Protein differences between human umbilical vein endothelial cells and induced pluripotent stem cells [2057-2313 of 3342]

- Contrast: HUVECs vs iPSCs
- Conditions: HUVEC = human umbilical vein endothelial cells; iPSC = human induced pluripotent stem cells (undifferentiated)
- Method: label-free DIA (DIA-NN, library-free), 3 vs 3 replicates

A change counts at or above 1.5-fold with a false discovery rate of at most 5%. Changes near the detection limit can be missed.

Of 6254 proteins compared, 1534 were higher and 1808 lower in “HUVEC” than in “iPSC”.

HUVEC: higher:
SHFL: 3.2-fold; ASPH: 3.2-fold; KIF5B: 3.2-fold; CUL4B: 3.2-fold; UBE2B: 3.2-fold; ZMAT4: 3.2-fold; SH3GLB2: 3.2-fold; MAP4K5: 3.2-fold; AP1S1: 3.2-fold; ATP2B4: 3.2-fold; MYL1: 3.2-fold.
PSMD9: 3.2-fold; PLEKHA1: 3.1-fold; GOLGA3: 3.1-fold; TES: 3.1-fold; PKN1: 3.1-fold; XRN1: 3.1-fold; ARPIN: 3.1-fold; AAK1: 3.1-fold; WIPI2: 3.1-fold; CYB5R3: 3.1-fold; SNX6: 3.1-fold.
EIF1: 3.1-fold; POTEI: 3.1-fold; DECR2: 3.1-fold; MMAA: 3.1-fold; EPM2AIP1: 3.1-fold; LACTB: 3.1-fold; TOMM7: 3.1-fold; WIPF2: 3.1-fold; PAK2: 3.1-fold; SCARB2: 3.1-fold; ACOX3: 3.1-fold.
PRKAR2A: 3.1-fold; CALU: 3.1-fold; RTCA: 3.1-fold; BICD2: 3.1-fold; PLIN3: 3.1-fold; GATD1: 3.1-fold; PRKACA/PRKACB: 3.1-fold; CRK: 3-fold; LAMA4: 3-fold; RNF169: 3-fold; FUT8: 3-fold.
USP40: 3-fold; INPP5K: 3-fold; CAMK2B/CAMK2G: 3-fold; NDUFB7: 3-fold; SYDE1: 3-fold; DDAH1: 3-fold; PPP1R21: 3-fold; APPL2: 3-fold; MAT2B: 3-fold; SAR1B: 3-fold; RABGAP1L: 3-fold.
LGALS8: 3-fold; DNAJC13: 3-fold; NDUFB9: 3-fold; TBC1D22A: 3-fold; GALK2: 3-fold; BPNT1: 3-fold; DYNC1I2: 3-fold; MARCHF5: 3-fold; CEP170B: 3-fold; SH3BGRL: 3-fold; ME1: 3-fold.
RHOG: 3-fold; RAB31: 3-fold; KCTD21: 3-fold; ENDOG: 3-fold; MAP1S: 3-fold; CAP1: 3-fold; TOLLIP: 2.9-fold; ZNF618: 2.9-fold; ACTR2: 2.9-fold; COL4A1: 2.9-fold; HADHA: 2.9-fold.
LYRM7: 2.9-fold; NDUFB5: 2.9-fold; DENND4C: 2.9-fold; ITPR1: 2.9-fold; PRKAR2B: 2.9-fold; LRCH1: 2.9-fold; DIP2B: 2.9-fold; ARMCX3: 2.9-fold; SEC24C: 2.9-fold; PRR14: 2.9-fold; SCYL1: 2.9-fold.
NT5E: 2.9-fold; MOB2: 2.9-fold; SLC25A35: 2.9-fold; TBC1D2B: 2.9-fold; TSG101: 2.9-fold; RAC2/RAC3/RAC1: 2.9-fold; SYNRG: 2.9-fold; CAMSAP2: 2.9-fold; EFR3A: 2.9-fold; PTK2: 2.9-fold; ABCB4: 2.9-fold.
P3H1: 2.9-fold; VPS11: 2.8-fold; MCTS1: 2.8-fold; EPHB2: 2.8-fold; SLC35D2: 2.8-fold; MVB12A: 2.8-fold; SLC9A1: 2.8-fold; STX7: 2.8-fold; RANBP10: 2.8-fold; GNAI2: 2.8-fold; TMEM123: 2.8-fold.
PLPBP: 2.8-fold; ACTR3: 2.8-fold; TSPAN15: 2.8-fold; PDCD6IP: 2.8-fold; DPY19L1: 2.8-fold; CHMP3: 2.8-fold; MT-ND2: 2.8-fold; PUDP: 2.8-fold; ST7: 2.8-fold; ZC3H7B: 2.8-fold; IGBP1: 2.8-fold.
HCLS1: 2.8-fold; GIT2: 2.8-fold; ARHGEF7: 2.8-fold; NSFL1C: 2.8-fold; CIC: 2.8-fold; CAPN1: 2.7-fold; TMF1: 2.7-fold.

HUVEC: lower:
SNRPD1: 3.1-fold; DDX17: 3.1-fold; HNRNPDL: 3-fold; GPATCH1: 3-fold; KNTC1: 3-fold; ACTL6A: 3-fold; PRPF8: 3-fold; UBE3D: 3-fold; SYMPK: 3-fold; CRNKL1: 3-fold; NUP188: 3-fold; ZNF512: 3-fold; HNRNPAB: 3-fold; D2HGDH: 3-fold; RNMT: 3-fold; CERT1: 3-fold; IMP3: 3-fold; NCBP1: 3-fold; SLC37A4: 3-fold; MTBP: 3-fold; ILF2: 3-fold; STMN1: 3-fold; INTS2: 3-fold.
WDR41: 3-fold; NFYC: 3-fold; PLXNB1: 3-fold; ARIH2: 3-fold; LENG8: 3-fold; ADAR: 3-fold; TOE1: 3-fold; BYSL: 3-fold; POLD3: 3-fold; RPL7L1: 3-fold; CFAP157: 3-fold; EMG1: 3-fold; RBM25: 3-fold; RBM28: 3-fold; BCL7A/BCL7C/BCL7B: 3-fold; U2SURP: 3-fold; TTF2: 3-fold; RBM19: 3-fold; KLHDC4: 3-fold; RBM39: 3-fold; AGO1: 3-fold; INTS4: 3-fold; IGF1R: 3-fold.
ELF2: 3-fold; BCAS2: 3-fold; ZC3HC1: 3-fold; SF3B1: 3-fold; MED14: 3-fold; NDUFAF7: 3-fold; FAR1: 2.9-fold; PCCB: 2.9-fold; PHF6: 2.9-fold; APEH: 2.9-fold; TRIM28: 2.9-fold; TCOF1: 2.9-fold; RBBP6: 2.9-fold; LPCAT1: 2.9-fold; ARMC1: 2.9-fold; PPIL3: 2.9-fold; SRP9: 2.9-fold; POLR2B: 2.9-fold; NCAPD3: 2.9-fold; GATB: 2.9-fold; TBRG4: 2.9-fold; SMC6: 2.9-fold; DDX23: 2.9-fold.
HNRNPU: 2.9-fold; MRM1: 2.9-fold; NUP133: 2.9-fold; TRMT61A: 2.9-fold; KIF1B/KIF1A: 2.9-fold; ELOA: 2.9-fold; RBM17: 2.9-fold; TXNIP: 2.9-fold; SETDB1: 2.9-fold; TK1: 2.9-fold; SNRNP27: 2.9-fold; THRAP3: 2.9-fold; SLC26A6: 2.9-fold; LRRC41: 2.9-fold; TRMT5: 2.9-fold; TDRKH: 2.9-fold; SCAF1: 2.9-fold; GM2A: 2.9-fold; SRSF10: 2.9-fold; ZC3H13: 2.9-fold; FBL: 2.9-fold; HNRNPH1: 2.9-fold; UBE2A: 2.9-fold.
FUS: 2.9-fold; LBR: 2.9-fold; WDR12: 2.9-fold; ASH2L: 2.9-fold; TFAM: 2.9-fold; RANBP2: 2.9-fold; C19orf47: 2.9-fold; IVNS1ABP: 2.9-fold; SRSF9: 2.9-fold; XRCC1: 2.8-fold; SEMA4C: 2.8-fold; CPT2: 2.8-fold; INTS14: 2.8-fold; MRTO4: 2.8-fold; DPYSL3: 2.8-fold; TMEM209: 2.8-fold; ZFR: 2.8-fold; RGPD3: 2.8-fold; LRRC8D: 2.8-fold; BUD31: 2.8-fold; NUP93: 2.8-fold; NOL9: 2.8-fold; KPNB1: 2.8-fold.
CUTA: 2.8-fold; RBM45: 2.8-fold; INTS1: 2.8-fold; TUT1: 2.8-fold; HNRNPA1: 2.8-fold; CYP51A1: 2.8-fold; HNRNPR: 2.8-fold; ROBO2/ROBO1: 2.8-fold; ASMTL: 2.8-fold; EXOSC3: 2.8-fold; TSR1: 2.8-fold; INTS6: 2.8-fold; RBM6: 2.8-fold; TJP1: 2.8-fold.